## Keratin and keratin-associated proteins in sheep wool fibres

Sheep fibres were washed with organic solvent and detergent, solubilised by bead milling under reducing conditions, alkylated and digested with trypsin. Spectra were searched against a curated database containing only keratins and keratin-associated proteins (KAPs) from several mammals. Wool terminology labels hair keratins as 'microfibrillar components' and KAPs as 'high-sulfur' or 'high glycine-tyrosine' matrix proteins.

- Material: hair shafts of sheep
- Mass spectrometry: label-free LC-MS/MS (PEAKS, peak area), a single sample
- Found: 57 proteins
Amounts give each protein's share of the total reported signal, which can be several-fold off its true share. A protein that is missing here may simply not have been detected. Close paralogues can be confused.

| id | name | amount (%) |
| --- | --- | --- |
| XP_027830372.1 | keratin, high-sulfur matrix protein, IIIA3A | 27 |
| XP_004002821.1 | keratin-associated protein 11-1 | 5.8 |
| NP_001295502.1 | keratin-associated protein 3-2 | 5.5 |
| XP_014950136.2 | keratin, type II microfibrillar, component 5-like | 4.3 |
| XP_004012927.3 | keratin, high sulfur matrix protein, IIIB3 | 3.7 |
| NP_001009445.1 | keratin, type I microfibrillar 48 kDa, component 8C-1 | 3.6 |
| NP_001185995.1 | hair keratin type II intermediate filament | 2.7 |
| NP_001185999.1 | keratin 33B | 2 |
| NP_001185996.1 | keratin 33 | 1.8 |
| XP_042112745.1 | keratin-associated protein 16-1 | 1.8 |
| XP_004002825.2 | keratin-associated protein 13-1-like | 1.3 |
| XP_042111876.1 | keratin-associated protein 9-9-like | 1.1 |
| XP_042112754.1 | keratin-associated protein 9-1-like | 0.84 |
| XP_027830331.2 | keratin-associated protein 9-2-like | 0.76 |
| KRT35 | Keratin, type I cuticular Ha5 | 0.65 |
| XP_042111879.1 | keratin-associated protein 9-1-like isoform X1 | 0.65 |
| XP_004012930.2 | keratin, high-sulfur matrix protein, IIIA3 | 0.61 |
| XP_042112673.1 | keratin-associated protein 4-9-like isoform X1 | 0.59 |
| XP_042112675.1 | keratin-associated protein 4-7-like isoform X4 | 0.57 |
| XP_004002822.1 | keratin-associated protein 7-1 | 0.56 |
| XP_027816896.1 | keratin-associated protein 10-8-like | 0.53 |
| XP_027813712.2 | keratin-associated protein 24-1 | 0.49 |
| XP_027822435.1 | keratin-associated protein 12-2-like | 0.43 |
| NP_001009475.1 | high-sulfur keratin BIIIB4 protein | 0.39 |
| XP_004006380.1 | keratin, type II cuticular Hb2 | 0.35 |
| NP_001153232.1 | keratin-associated protein 1-1 | 0.34 |
| XP_042093631.1 | keratin-associated protein 10-6-like | 0.32 |
| XP_012041469.2 | keratin, type I cytoskeletal 39 | 0.28 |
| XP_014948172.2 | keratin-associated protein 10-8 | 0.21 |
| XP_012041943.2 | keratin-associated protein 13-1 | 0.2 |
| XP_027816511.1 | keratin-associated protein 10-12-like | 0.19 |
| XP_027821505.1 | keratin-associated protein 26-1 | 0.18 |
| XP_014953914.3 | keratin-associated protein 9-7 isoform X1 | 0.17 |
| XP_027821502.2 | keratin-associated protein 19-3-like | 0.16 |
| XP_014954261.2 | keratin, high-sulfur matrix protein, B2D | 0.15 |
| XP_004006378.2 | keratin, type II cuticular Hb4 | 0.14 |
| XP_027821503.1 | keratin-associated protein 15-1 | 0.14 |
| XP_027822449.1 | keratin-associated protein 10-11-like | 0.13 |
| XP_027830342.2 | keratin-associated protein 9-2-like | 0.12 |
| XP_042111880.1 | keratin-associated protein 9-9-like isoform X2 | 0.11 |
| XP_012041932.1 | keratin-associated protein 13-1-like | 0.079 |
| XP_027834241.1 | keratin-associated protein 8-1 | 0.06 |
| XP_027813480.1 | keratin-associated protein 19-3-like | 0.055 |
| XP_027822444.1 | keratin-associated protein 10-7-like | 0.051 |
| XP_004012948.3 | keratin, type I cuticular Ha2 | 0.049 |
| XP_042111881.1 | keratin-associated protein 9-8-like | 0.047 |
| XP_027816887.1 | keratin-associated protein 10-7-like | 0.03 |
| XP_027823085.1 | keratin, type II cuticular Hb1 | 0.021 |
| XP_027816892.1 | keratin-associated protein 10-8-like | 0.02 |
| XP_042111882.1 | keratin-associated protein 9-2-like isoform X2 | 0.019 |
| XP_027830340.2 | keratin-associated protein 9-7-like isoform X1 | 0.019 |
| NP_001108234.1 | keratin 38 | 0.012 |
| KRTAP6-1 | Keratin-associated protein 6-1 | 0.0088 |
| XP_027821501.1 | keratin-associated protein 19-3-like | 0.0067 |
| XP_004012949.2 | keratin, type I cuticular Ha6 | 0.0031 |
| XP_027823091.2 | keratin, type II cytoskeletal 80 isoform X2 | 0.0025 |
| XP_042109611.1 | keratin, type I cytoskeletal 18-like | 0.00017 |

A high-sulfur matrix protein of the IIIA3 family ranks far above everything else, followed by KAP11-1 and KAP3-2. The filament-forming keratins include type II microfibrillar component 5, type I component 8C-1, KRT33 and KRT33B. Many KAP9 and KAP10 family members are present, reflecting the large cysteine-rich matrix families of wool. Values are percentage shares of the total signal, not absolute amounts.